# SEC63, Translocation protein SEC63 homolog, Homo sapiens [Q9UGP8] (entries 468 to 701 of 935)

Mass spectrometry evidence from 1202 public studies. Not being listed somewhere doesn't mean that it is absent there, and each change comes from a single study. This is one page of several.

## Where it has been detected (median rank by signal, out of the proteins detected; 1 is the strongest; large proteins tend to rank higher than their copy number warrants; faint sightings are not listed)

HSB-2 cells	#1500 of 3300 (1 study)
pancreatic tumor epithelium	#1500 of 3200 (1 study)
bronchial epithelial cells	#1700 of 4600 (2 studies, 1600 to 1900)
thoracic aorta	#2100 of 6800 (1 study)
MKN cells	#1200 of 2200 (1 study)
myotubes	#1300 of 2500 (3 studies, 1100 to 2200)
WPMY-1 cells	#1400 of 3100 (1 study)
placental villi	#1500 of 3200 (1 study)
tumor	#2100 of 6200 (1 study)
Huh-7 Lunet cells	#1400 of 2700 (1 study)
Ramos cells	#1800 of 4500 (5 studies, 940 to 2300)
endothelial colony forming cells	#2400 of 8300 (1 study)
patient-derived tumoroids	#2100 of 6600 (1 study)
IGROV1 cells	#1900 of 5200 (1 study)
SK-N-SH cells (Homo sapiens with Severe acute respiratory syndrome coronavirus 2)	#1800 of 4600 (1 study)
KM12SM cells	#2100 of 6700 (1 study)
iPSC-derived midbrain progenitor cells	#2100 of 6700 (1 study)
SiHa cells (Homo sapiens with Human papillomavirus type 16)	#1600 of 3900 (1 study)
OE19 cells	#1500 of 3200 (1 study)
placental villi (Homo sapiens with Zika virus)	#1500 of 3200 (1 study)
umbilical vein endothelial cells	#2000 of 5600 (4 studies, 1000 to 2700)
breast tumor	#1700 of 4400 (6 studies, 820 to 3300)
OE33 cells	#1800 of 4600 (2 studies, 1400 to 2200)
liver metastasis	#2200 of 7000 (1 study)
lung	#1800 of 4700 (7 studies, 1300 to 3400)
keratinocytes	#1700 of 4100 (6 studies, 590 to 2000)
Panc 10.05 cells	#2000 of 5500 (1 study)
HGEK-16 gingival keratinocytes (Homo sapiens with Aggregatibacter actinomycetemcomitans)	#1500 of 3300 (1 study)
NUGC cells	#1300 of 2200 (1 study)
hepatocyte spheroids	#1500 of 3200 (3 studies, 990 to 1600)
iPSC-derived macrophages	#1800 of 4500 (4 studies, 1500 to 2200)
Jurkat cells	#2200 of 6500 (12 studies, middle half 1600 to 2400)
medulloblastoma tumor	#2400 of 8300 (1 study)
colon	#1800 of 4400 (5 studies, 1600 to 2400)
pancreatic cancer cell lines	#1600 of 3500 (1 study)
ChiPS4 cells	#1700 of 3900 (1 study)
A1847 cells	#1800 of 4400 (1 study)
OVCAR-8 cells	#2200 of 6300 (2 studies, 1600 to 2700)
KURAMOCHI cells	#1900 of 5100 (1 study)
peripheral blood mononuclear cells	#2100 of 6100 (4 studies, 1700 to 3000)
CHP-212 cells	#1200 of 1900 (1 study)
platelets	#1700 of 3800 (2 studies, 880 to 2500)
esophageal epithelium	#1400 of 2500 (1 study)
SW480 cells	#2200 of 6700 (8 studies, middle half 1600 to 2500)
MOLT-4 cells	#2100 of 5600 (2 studies, 1500 to 2600)
adrenal gland	#2200 of 6300 (3 studies, 2000 to 2900)
iPSC-derived myoblasts	#2100 of 5700 (1 study)
PEER cells	#1600 of 3400 (1 study)
stem cell-derived cardiomyocyte aggregates	#1800 of 4000 (1 study)
JSQ-3 cells	#1600 of 3300 (1 study)
H460 cells	#1900 of 4800 (2 studies, 1500 to 2400)
143B cells	#1900 of 4500 (1 study)
DAOY cells	#2200 of 5900 (2 studies, 1600 to 2700)
medulloblastoma	#2500 of 7700 (2 studies, 2400 to 2500)
OVSAHO cells	#2000 of 5000 (1 study)
HGEK-16 gingival keratinocytes (Homo sapiens with Aggregatibacter aphrophilus)	#1600 of 3300 (1 study)
AGS cells	#2100 of 5300 (3 studies, 1800 to 2900)
HT-1080 cells	#2000 of 5000 (5 studies, 740 to 3100)
leukemic stem/progenitor cells	#2500 of 7800 (1 study)
midbrain organoids	#2200 of 6300 (1 study)
LN-229 cells	#1500 of 2900 (1 study)
monocyte-derived mature dendritic cells	#1800 of 3900 (1 study)
iPSC-derived dopaminergic neurons	#2700 of 8800 (1 study)
BxPC-3 cells	#1700 of 3400 (2 studies)
NIH:OVCAR-3 cells	#2000 of 4900 (1 study)
SCaBER cells	#2100 of 5400 (1 study)
CD34+ hematopoietic stem/progenitor cells	#2400 of 7000 (1 study)
A375R cells	#2200 of 5600 (1 study)
T cells	#1900 of 4400 (5 studies, 1200 to 2500)
skeletal muscle fibers	#1400 of 2400 (1 study)
heart left ventricle	#2400 of 6800 (2 studies, 2300 to 2400)
hCMEC/D3 cells	#2100 of 5500 (2 studies, 1600 to 2700)
brown adipocytes	#1600 of 3100 (1 study)
amniotic fluid cells	#1500 of 2700 (1 study)
subcutaneous adipose tissue	#1800 of 3900 (3 studies, 160 to 2600)
BeWo b30 cells	#1800 of 4000 (1 study)
iris	#1500 of 2800 (1 study)
lung tumor	#2000 of 4700 (5 studies, 1100 to 2800)
thyroid	#1300 of 1900 (1 study)
endothelial cells	#1900 of 4300 (1 study)
pheochromocytoma cells	#1800 of 3600 (1 study)
Ishikawa cells	#2100 of 5400 (2 studies, 1500 to 2800)
prefrontal cortex	#2700 of 8500 (1 study)
double-positive cells	#2200 of 5800 (1 study)
CHME3 cells	#1800 of 3800 (1 study)
SeAx cells	#1700 of 3500 (1 study)
HK-2 cells	#2000 of 4600 (2 studies, 1500 to 2500)
peripheral blood leukocytes	#1900 of 4100 (1 study)
podocytes	#1600 of 2900 (1 study)
skin organoid epidermis	#2500 of 7100 (1 study)
dentate gyrus	#2100 of 4900 (1 study)
colon goblet cells	#2400 of 6800 (1 study)
C1R cells	#1400 of 2200 (1 study)
oral squamous cell carcinoma	#2000 of 4600 (1 study)
monocytes	#1700 of 3400 (2 studies, 1000 to 2400)
Ewing sarcoma cells	#2600 of 7300 (1 study)
colon mucosa	#2000 of 4200 (3 studies, 1400 to 2300)
A549-ACE2 cells (Homo sapiens with Severe acute respiratory syndrome-related coronavirus)	#2300 of 5700 (1 study)
RPTEC/TERT1 cells	#1900 of 4000 (1 study)
RMG-1 cells	#1500 of 2500 (1 study)
transplanted colon organoids	#2100 of 4700 (1 study)
telencephalic organoids	#2400 of 5900 (1 study)
esophagus	#2100 of 4600 (4 studies, 1100 to 2700)
activated CD4+ T cells	#1800 of 3400 (1 study)
honeycomb cyst airway	#1800 of 3500 (1 study)
C3A cells	#1800 of 3400 (1 study)
CD8+ T cells	#1700 of 2900 (1 study)
monocyte-derived mature dendritic cells (Homo sapiens with Human alphaherpesvirus 1)	#1900 of 3900 (1 study)
mobilized peripheral blood CD34+ cells	#2800 of 8300 (1 study)
low-grade serous ovarian carcinoma cell lines	#2300 of 5500 (1 study)
HCT116 cells	#2400 of 5900 (26 studies, middle half 1900 to 3000)
WM-266-4 cells	#1600 of 2500 (1 study)
microglia	#2700 of 7200 (1 study)
HMC3 cells	#2800 of 8100 (2 studies, 1900 to 3700)
HGEK-16 gingival keratinocytes (Homo sapiens with Aggregatibacter aphrophilus with Aggregatibacter actinomycetemcomitans)	#1800 of 3300 (1 study)
neurons	#2400 of 5800 (1 study)
vertebra bone marrow	#2300 of 5400 (1 study)
Hs 766T cells	#1600 of 2700 (1 study)
OMM2.5 cells	#1800 of 3400 (1 study)
skin	#2100 of 4200 (6 studies, 1500 to 3100)
ileum	#1900 of 3500 (1 study)
lung adenocarcinoma cells	#2700 of 7100 (2 studies, 2300 to 3100)
SCC61 cells	#1800 of 3300 (1 study)
jejunal enteroids	#2600 of 6700 (1 study)
SK-N-SH cells (Homo sapiens with West Nile virus)	#1800 of 3200 (1 study)
adrenal medulla	#1600 of 2400 (1 study)
HGEK-16 gingival keratinocytes	#1800 of 3100 (1 study)
pancreatic stellate cells	#2100 of 4200 (1 study)
CD4+CCR6+ T cells	#2300 of 5000 (1 study)
EBC-1 cells	#2700 of 7100 (1 study)
HUVEC-CS cells	#2500 of 5900 (1 study)
KM12C cells	#2700 of 6800 (1 study)
BT12 cells	#1600 of 2400 (1 study)
QH cells	#1900 of 3500 (1 study)
MelJuSo cells	#2300 of 5000 (2 studies, 1900 to 2700)
mature monocyte-derived dendritic cells (Homo sapiens with human herpesvirus 1)	#2000 of 3800 (1 study)
SK-HEP-1 cells	#2000 of 3600 (1 study)
JeKo-1 cells	#2500 of 5500 (1 study)
pelvis	#2500 of 5400 (1 study)
SK-N-SH cells (Homo sapiens with Japanese encephalitis virus)	#1900 of 3200 (1 study)
epidermal keratinocytes	#2000 of 3400 (2 studies, 1300 to 2600)
adipocytes	#2100 of 3700 (2 studies, 1800 to 2300)
muscle-tendon tissue	#1900 of 3000 (1 study)
H1975 cells	#1900 of 3000 (1 study)
Burkitt lymphoma tumor	#2400 of 4900 (1 study)
monocyte-derived mature dendritic cells (Homo sapiens with Human alphaherpesvirus 2)	#2100 of 3900 (1 study)
kidney	#2500 of 5400 (2 studies, 2300 to 2700)
coronary artery endothelial cells	#2400 of 4800 (1 study)
RCC4 cells	#2700 of 6300 (1 study)
pancreatic stroma	#2500 of 5300 (1 study)
intestine	#1700 of 2600 (1 study)
CaOV3 cells	#2400 of 5000 (1 study)
tonsil	#2400 of 5000 (1 study)
patient-derived glioblastoma cells	#2200 of 4100 (1 study)
ECRF24 cells	#2000 of 3300 (1 study)
A549 cells (Homo sapiens with Severe acute respiratory syndrome coronavirus 2)	#2200 of 4100 (4 studies, 1700 to 2800)
left ventricle	#2800 of 6700 (2 studies, 2700 to 3000)
SUIT-2 cells	#1700 of 2500 (1 study)
pluripotent stem cell-derived neurons	#2200 of 4100 (1 study)
AML blasts	#2600 of 5800 (2 studies, 1900 to 3400)
SUP-T1 cells	#1900 of 3100 (1 study)
kidney cortex	#2800 of 6200 (1 study)
skull	#2500 of 5100 (1 study)
kidney organoids	#2200 of 3800 (2 studies, 2000 to 2400)
SCC13 cells	#2300 of 4400 (1 study)
bone marrow mesenchymal progenitor cells	#2100 of 3500 (1 study)
HSC-6 cells	#2000 of 3200 (1 study)
NCI-H1650 cells	#2100 of 3300 (1 study)
vertebra	#2700 of 5700 (1 study)
mammary xenograft tumor (Homo sapiens with Mus musculus)	#3200 of 8100 (1 study)
NCI-H838 cells	#2000 of 3100 (1 study)
mature monocyte-derived dendritic cells (Homo sapiens with human herpesvirus 2)	#2200 of 3800 (1 study)
skeletal muscle	#2600 of 5100 (1 study)
adipose tissue mast cells	#2000 of 3000 (1 study)
anterior lens capsule	#2700 of 5500 (1 study)
stratum corneum	#2200 of 3500 (1 study)
hepatic progenitor cells	#2100 of 3400 (1 study)
HMEC-1 cells	#2100 of 3300 (1 study)
skin-derived mast cells	#2300 of 4100 (1 study)
brain	#2800 of 5700 (2 studies, 2600 to 2900)
olfactory mucosa	#2100 of 3300 (1 study)
SK-N-SH cells	#2100 of 3300 (1 study)
SQ20B cells	#2100 of 3200 (1 study)
iPSC-derived midbrain dopaminergic neurons	#3100 of 6800 (2 studies, 2900 to 3200)
pancreatic duct-like organoids	#2700 of 5200 (2 studies, 2200 to 3200)
melanoma	#3200 of 7300 (3 studies, 2200 to 4700)
urinary bladder	#2600 of 4600 (1 study)
nasal epithelium ALI culture (Homo sapiens with Severe acute respiratory syndrome coronavirus 2)	#2500 of 4300 (1 study)
diffuse intrinsic pontine glioma cells	#2200 of 3300 (1 study)
neuroepithelial stem cells	#2200 of 3200 (1 study)
MAST109 cells	#3600 of 8700 (1 study)
induced regulatory T cells	#2300 of 3500 (1 study)
IMR-90 cells	#3300 of 7500 (1 study)
nasal epithelium ALI culture	#2500 of 4300 (1 study)
jejunal enterocytes	#3100 of 6200 (1 study)
dental pulp stem cells	#2600 of 4400 (1 study)
choroid plexus organoids	#3100 of 6300 (1 study)
KCNR cells	#3700 of 8700 (1 study)
Mast97 cells	#3700 of 8700 (1 study)
Caki-1 cells	#2300 of 3400 (1 study)
pelvis bone marrow	#3000 of 5500 (1 study)
temporal artery	#2600 of 4200 (1 study)
bronchoalveolar lavage fluid	#2700 of 4600 (1 study)
memory T cells	#3100 of 5500 (1 study)
cardiac organoids	#3000 of 5100 (2 studies, 2400 to 3600)
jejunal mucosa	#3400 of 6400 (1 study)
skull bone marrow	#2800 of 4300 (1 study)
colorectal adenoma	#3100 of 5200 (2 studies, 2800 to 3400)
carotid atherosclerotic plaque	#2900 of 4400 (1 study)
brain organoids (Homo sapiens with Oropouche virus)	#3300 of 5200 (1 study)
myocardium	#3500 of 6000 (1 study)
RKO cells	#3300 of 5100 (4 studies, 2500 to 4700)
VL-17A cells	#3600 of 6100 (1 study)
H9 embryonic stem cells	#3100 of 4600 (1 study)
stem cell-derived islets	#3200 of 4700 (1 study)
MD55A3 cells	#4100 of 7700 (1 study)
temporal cortex	#3500 of 5300 (1 study)
white matter	#4000 of 6900 (1 study)
naive T cells	#3600 of 5400 (1 study)
hippocampus	#3600 of 5300 (1 study)
Flp-In 293 cells	#4300 of 7700 (1 study)
hESC-derived organoids	#4400 of 7200 (1 study)
hippocampal graft (Homo sapiens with Mus musculus)	#5100 of 7600 (1 study)

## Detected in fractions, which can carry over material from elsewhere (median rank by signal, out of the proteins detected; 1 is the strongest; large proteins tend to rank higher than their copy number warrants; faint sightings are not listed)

HEK293T cells, REEP5-positive ER membrane vesicles	#39 of 3700 (1 study)
HEK293T cells, SEC61b-positive ER membrane vesicles	#65 of 1700 (1 study)
metastatic melanoma tissue, extracellular vesicles	#130 of 6000 (1 study)
lung adenocarcinoma cell lines, membranes	#97 of 2200 (1 study)
MOLM-13 cells, mitochondria	#98 of 2100 (1 study)
SH-SY5Y cells, cell surface	#130 of 2300 (1 study)
Huh7 cells, cytoplasm	#270 of 5700 (1 study)
Caco-2 cells, membranes	#190 of 2600 (1 study)
PNT2 cells, membranes	#220 of 3000 (1 study)
SHEP21N cells, membranes	#240 of 3200 (1 study)
retinal pigment epithelium, mitochondria-enriched fraction	#280 of 4100 (1 study)